# Chlorocebus sabaeus POLD2 (DNA polymerase delta 2, accessory subunit) [A0A0D9RSN3]

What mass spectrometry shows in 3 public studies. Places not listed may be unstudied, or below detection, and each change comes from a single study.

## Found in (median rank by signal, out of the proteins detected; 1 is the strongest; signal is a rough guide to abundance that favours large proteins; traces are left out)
- Vero E6 cells; rank 2300 of 6100 (1 study)
- Vero E6 cells (Chlorocebus sabaeus with Severe acute respiratory syndrome coronavirus 2); rank 2300 of 5300 (2 studies, 1900 to 2800)
- COS-7 cells; rank 3400 of 7900 (1 study)